Title: Homo sapiens Mitochondrial import inner membrane translocase subunit Tim8 A (TIMM8A) (entries 1 to 211 of 634)

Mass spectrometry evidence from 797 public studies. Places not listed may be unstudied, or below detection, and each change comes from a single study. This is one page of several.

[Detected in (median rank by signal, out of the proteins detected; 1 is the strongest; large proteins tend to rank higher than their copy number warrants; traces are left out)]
- VL-17A cells  #730 of 6100 (1 study)
- pluripotent stem cells  #720 of 5600 (1 study)
- HSC-6 cells  #540 of 3200 (1 study)
- melanoma tumor  #520 of 2700 (1 study)
- SK-N-BE(2)-C cells  #720 of 4700 (1 study)
- Huh7 xenograft tumor (Homo sapiens with Mus musculus)  #710 of 4400 (1 study)
- leukemic stem/progenitor cells  #980 of 7800 (1 study)
- skin organoid epidermis  #950 of 7100 (1 study)
- chronic lymphocytic leukemia cells  #760 of 4000 (2 studies, 480 to 1000)
- left ventricle myocardium  #510 of 1800 (2 studies, 280 to 740)
- mobilized peripheral blood CD34+ cells  #1100 of 8300 (1 study)
- HepaRG cells  #570 of 2200 (3 studies, 520 to 800)
- left ventricle  #890 of 5000 (5 studies, 500 to 3600)
- lung adenocarcinoma cells  #1100 of 7100 (2 studies, 750 to 1500)
- HEK293 Flp-In cells  #1200 of 8400 (1 study)
- motor cortex  #760 of 3000 (1 study)
- occipital cortex  #850 of 3800 (1 study)
- OPM-2 cells  #1300 of 8100 (1 study)
- H460 cells  #970 of 4800 (2 studies, 680 to 1300)
- glioblastoma primary cells  #790 of 3200 (1 study)
- endometrium  #880 of 4000 (1 study)
- B-ALL cells  #600 of 1800 (1 study)
- Purkinje cells  #820 of 3400 (1 study)
- interventricular septum  #1100 of 5400 (1 study)
- soleus muscle  #1100 of 5800 (1 study)
- SK-OV-3 cells  #520 of 1300 (2 studies, 320 to 730)
- parietal cortex  #890 of 3700 (1 study)
- heart  #820 of 3100 (4 studies, 480 to 2900)
- embryonic stem cells  #1300 of 7200 (5 studies, 830 to 5000)
- blastocyst  #1100 of 5800 (1 study)
- OVCAR-3 cells  #1300 of 7300 (3 studies, 520 to 1700)
- induced hepatocytes  #1200 of 5900 (1 study)
- HEK293T cells  #1200 of 5500 (31 studies, middle half 850 to 1700)
- QBI-293 cells  #1300 of 7000 (1 study)
- PANC-1 and stellate cell co-culture  #750 of 2200 (1 study)
- left atrium  #1200 of 5300 (1 study)
- high-grade glioma  #950 of 3500 (2 studies, 530 to 1400)
- H4 cells  #1200 of 5100 (1 study)
- adrenal gland  #1200 of 5600 (2 studies, 870 to 1600)
- H441 cells  #1400 of 7600 (3 studies, 1300 to 4000)
- coronary artery endothelial cells  #920 of 3100 (3 studies, 780 to 1700)
- RPMI-8226 cells  #1200 of 4900 (3 studies, 730 to 1400)
- kidney organoids  #1000 of 3500 (1 study)
- SCC-25 cells  #970 of 3300 (1 study)
- LP-1 cells  #1500 of 8100 (1 study)
- HK-2 cells  #1200 of 4600 (2 studies, 580 to 1700)
- iPSC-derived cardiomyocytes  #1400 of 6300 (4 studies, 840 to 2000)
- H1975 cells  #940 of 3000 (1 study)
- OV231 cells  #1500 of 7200 (1 study)
- NCI-H23 cells  #1300 of 5400 (2 studies, 700 to 1900)
- myospheres  #870 of 2500 (1 study)
- substantia nigra  #1200 of 4800 (3 studies, 570 to 1500)
- kidney tubulointerstitium  #1500 of 6800 (1 study)
- right atrial appendage  #1100 of 3900 (1 study)
- Flp-In 293 cells  #1600 of 7700 (1 study)
- EA.hy926 cells  #1600 of 7900 (2 studies, 1400 to 1800)
- BT-20 cells  #1100 of 4000 (1 study)
- SW480 cells  #1700 of 8500 (3 studies, 680 to 3900)
- alveolar type 2 epithelial cells  #920 of 2600 (1 study)
- LM3 cells  #1300 of 5300 (1 study)
- teratoma  #1100 of 3400 (1 study)
- SF188 cells  #970 of 2800 (1 study)
- bile duct  #1300 of 4600 (1 study)
- medulloblastoma tumor  #1700 of 8300 (1 study)
- liver  #1300 of 4800 (17 studies, middle half 910 to 1700)
- NCI-H1650 cells  #1100 of 3300 (1 study)
- U-87 MG cells  #1600 of 7400 (3 studies, 790 to 3000)
- 293T cells  #1100 of 3200 (1 study)
- endothelial colony forming cells  #1700 of 8300 (1 study)
- brain  #1200 of 3800 (3 studies, 820 to 2700)
- HCC1937 cells  #1200 of 4100 (1 study)
- HMC3 cells  #1700 of 8100 (2 studies, 1300 to 2200)
- RH36 cells  #1300 of 4300 (1 study)
- MCF10A cells  #1500 of 6300 (5 studies, 420 to 2500)
- neural progenitor cells  #1700 of 7300 (3 studies, 710 to 2900)
- KMS-34 cells  #1300 of 4700 (1 study)
- A2780 cells  #1700 of 7300 (3 studies, 820 to 2200)
- RMG-1 cells  #1000 of 2500 (1 study)
- heart left ventricle  #1300 of 4300 (4 studies, 640 to 1900)
- H1299 cells  #1500 of 5900 (2 studies, 760 to 2300)
- iPSC-derived macrophages  #1600 of 6400 (2 studies, 990 to 2200)
- IMR-32 cells  #1100 of 3200 (1 study)
- GSC456 glioblastoma stem cells  #1700 of 7000 (1 study)
- iPSC-derived neurons  #1500 of 5600 (2 studies, 1100 to 2000)
- LUHMES cells  #1400 of 4700 (2 studies, 1300 to 1500)
- Panc-1 cells  #1600 of 6200 (6 studies, 550 to 4100)
- medulloblastoma  #1800 of 7700 (2 studies, 1700 to 2000)
- H1688 cells  #970 of 2200 (1 study)
- lung endothelial cells  #1900 of 8500 (1 study)
- telencephalic organoids  #1600 of 5900 (1 study)
- A431 cells  #1700 of 6200 (2 studies, 1500 to 1800)
- monocyte-derived macrophages  #1600 of 5700 (4 studies, 860 to 2800)
- melanoma cells  #1700 of 6100 (2 studies, 970 to 2400)
- cardiac endothelial cells  #2000 of 8400 (1 study)
- thyroid  #1000 of 2200 (1 study)
- skeletal muscle  #1000 of 2100 (5 studies, 740 to 1100)
- hepatocytes  #1300 of 3500 (7 studies, 760 to 2500)
- HUVEC-CS cells  #1700 of 5900 (1 study)
- amygdala  #900 of 1700 (1 study)
- gastric cancer cell lines  #1900 of 7500 (1 study)
- aortic endothelial cells  #2000 of 8600 (1 study)
- low-grade serous ovarian carcinoma cell lines  #1600 of 5500 (1 study)
- kidney endothelial cells  #2000 of 8500 (1 study)
- MIA PaCa-2 cells  #1600 of 5100 (9 studies, middle half 1500 to 2400)
- NT2-D1 cells  #1500 of 4800 (1 study)
- jejunal enterocytes  #1700 of 6200 (1 study)
- SCaBER cells  #1600 of 5400 (1 study)
- MelJuSo cells  #1800 of 6700 (1 study)
- colon goblet cells  #1800 of 6800 (1 study)
- SK-N-BE(2) cells  #1800 of 6600 (2 studies, 880 to 2800)
- breast tumor  #1500 of 4600 (3 studies, 1200 to 1800)
- MFM223 and MDA-MB-231 cells  #1900 of 6900 (1 study)
- cardiac microtissues  #1200 of 2800 (1 study)
- CD34+ hematopoietic stem/progenitor cells  #1900 of 7000 (1 study)
- HepG2 cells  #2000 of 7200 (13 studies, middle half 1900 to 3500)
- MD55A3 cells  #2000 of 7700 (1 study)
- 143B cells  #1600 of 4500 (1 study)
- organotypic epidermis  #1900 of 6700 (1 study)
- NLF cells  #1400 of 3600 (1 study)
- liver endothelial cells  #2100 of 8400 (1 study)
- SK-N-SH cells  #1300 of 3300 (1 study)
- colon cancer cells  #1800 of 6100 (1 study)
- NBL-S cells  #1500 of 3900 (1 study)
- A549 cells (Homo sapiens with Human adenovirus C serotype 5)  #1800 of 5600 (1 study)
- adipocytes  #1300 of 3000 (1 study)
- sensorimotor cortex  #1300 of 3200 (1 study)
- iPSC-derived dopaminergic neurons  #2200 of 8800 (1 study)
- LNCaP cells  #1900 of 6100 (6 studies, 620 to 4400)
- glioblastoma  #1700 of 5000 (4 studies, 1100 to 4200)
- peripheral blood leukocytes  #1500 of 4100 (1 study)
- lymphoma cell lines  #2300 of 9100 (1 study)
- MV4-11 cells  #1900 of 6300 (6 studies, 1000 to 3500)
- H9 embryonic stem cells  #1600 of 4600 (1 study)
- brain endothelial cells  #2200 of 8500 (1 study)
- ReN-derived astrocytes  #1200 of 2300 (1 study)
- right atrium  #1800 of 5200 (2 studies, 1000 to 2500)
- MDA-MB-231 cells  #1600 of 4100 (23 studies, middle half 1200 to 2100)
- HSMM-C3 cells  #1600 of 4100 (1 study)
- K562 cells  #1900 of 5900 (16 studies, middle half 1800 to 2600)
- blood outgrowth endothelial cells  #2200 of 8300 (1 study)
- T-ALL cells  #2100 of 7500 (1 study)
- EBC-1 cells  #1800 of 5000 (2 studies, 790 to 2700)
- HGEK-16 gingival keratinocytes (Homo sapiens with Aggregatibacter aphrophilus with Aggregatibacter actinomycetemcomitans)  #1400 of 3300 (1 study)
- HGEK-16 gingival keratinocytes  #1400 of 3100 (1 study)
- AMO-1 cells  #1600 of 3900 (2 studies, 1200 to 2000)
- HGEK-16 gingival keratinocytes (Homo sapiens with Aggregatibacter actinomycetemcomitans)  #1500 of 3300 (1 study)
- HEK293 cells  #1900 of 5700 (36 studies, middle half 1100 to 2800)
- LS180 cells  #2700 of 11000 (1 study)
- HAP1 cells  #2100 of 6700 (8 studies, middle half 1600 to 3100)
- Huh7 cells  #2200 of 7300 (6 studies, 1500 to 6100)
- SW620 cells  #1400 of 3000 (2 studies, 1200 to 1600)
- PEO1 cells  #2000 of 6300 (1 study)
- NCI-H660 cells  #2500 of 9500 (1 study)
- colorectal cancer organoids  #2000 of 6200 (3 studies, 2000 to 4000)
- colon organoids  #2200 of 7500 (1 study)
- U251 cells  #1900 of 5400 (3 studies, 1500 to 3200)
- SK-N-SH cells (Homo sapiens with West Nile virus)  #1500 of 3200 (1 study)
- PC-3 cells  #2100 of 6300 (6 studies, 1100 to 2900)
- SK-N-SH cells (Homo sapiens with Japanese encephalitis virus)  #1500 of 3200 (1 study)
- HaCaT cells (Homo sapiens with Human alphaherpesvirus 1)  #2000 of 5800 (1 study)
- internal thoracic artery endothelial cells  #1400 of 3000 (1 study)
- SK-MEL-239 cells  #1800 of 4700 (1 study)
- hepatocyte spheroids  #1500 of 3100 (2 studies, 1200 to 1700)
- MCF-7 cells  #1800 of 4600 (21 studies, middle half 1400 to 2400)
- thymus  #1500 of 3100 (1 study)
- pancreatic cancer cell lines  #1600 of 3500 (1 study)
- H1944 cells  #1400 of 2700 (1 study)
- HGEK-16 gingival keratinocytes (Homo sapiens with Aggregatibacter aphrophilus)  #1500 of 3300 (1 study)
- DLD-1 cells  #2200 of 6800 (4 studies, 1700 to 2800)
- medulla oblongata  #1400 of 2900 (1 study)
- myotubes  #1300 of 2500 (1 study)
- peripheral blood AML blasts  #2000 of 5500 (1 study)
- NCI-H292 cells  #1200 of 2000 (1 study)
- NT2 cells  #2100 of 6100 (2 studies, 460 to 3800)
- induced pluripotent stem cells  #2300 of 7500 (12 studies, middle half 1600 to 2900)
- amniotic fluid cells  #1400 of 2700 (1 study)
- A375R cells  #2000 of 5600 (1 study)
- cancer-associated fibroblasts  #2200 of 6400 (1 study)
- iPSC-derived midbrain dopaminergic neurons  #2200 of 6800 (2 studies, 2000 to 2500)
- CD4+ T cells  #2400 of 7700 (3 studies, 1500 to 2700)
- CD8+ T cells  #1400 of 2600 (1 study)
- U937 cells  #2000 of 5400 (6 studies, 1000 to 3800)
- WM-266-4 cells  #1400 of 2500 (1 study)
- A549 cells  #2200 of 6300 (15 studies, middle half 1600 to 2800)
- granulosa cells  #2100 of 5700 (1 study)
- transplanted colon organoids  #2200 of 6700 (1 study)
- testis  #2100 of 5700 (1 study)
- colorectal adenoma  #2000 of 5200 (2 studies, 1000 to 2900)
- middle temporal gyrus  #1600 of 3200 (1 study)
- kidney tubules  #1900 of 5000 (1 study)
- ovary  #1700 of 3600 (2 studies, 1100 to 2200)
- A375 cells  #2100 of 6000 (8 studies, middle half 1900 to 2700)
- white matter  #2300 of 6900 (1 study)
- cerebellum  #1700 of 3600 (2 studies, 1000 to 2300)
- A1847 cells  #1800 of 4400 (1 study)
- lung tumor  #2000 of 5300 (2 studies, 1900 to 2100)
- PeTa cells  #1700 of 3700 (1 study)
- induced neurons  #2400 of 7600 (3 studies, 2300 to 4600)
- SH-SY5Y cells  #2400 of 7100 (9 studies, middle half 2200 to 2700)
- HEK293A cells  #1800 of 4400 (1 study)
- LS1034 cells  #2500 of 7900 (1 study)
- A549-ACE2 cells (Homo sapiens with Severe acute respiratory syndrome coronavirus 2)  #2100 of 5400 (2 studies, 1900 to 2200)
- OCI-AML3 cells  #1900 of 4500 (2 studies, 870 to 2900)
- keratinocytes  #1800 of 4100 (4 studies, 1100 to 2600)
- skin  #1700 of 3400 (3 studies, 1100 to 2300)
- memory T cells  #2100 of 5500 (1 study)
- Mono-Mac-6 cells  #2200 of 6000 (1 study)
- peripheral blood leukemia cells  #2200 of 5600 (3 studies, 2000 to 2900)
- HT-1080 cells  #2600 of 8200 (3 studies, 1300 to 4200)
- dermal fibroblasts  #2200 of 5900 (3 studies, 1600 to 3300)
- mature monocyte-derived dendritic cells (Homo sapiens with human herpesvirus 1)  #1800 of 3800 (1 study)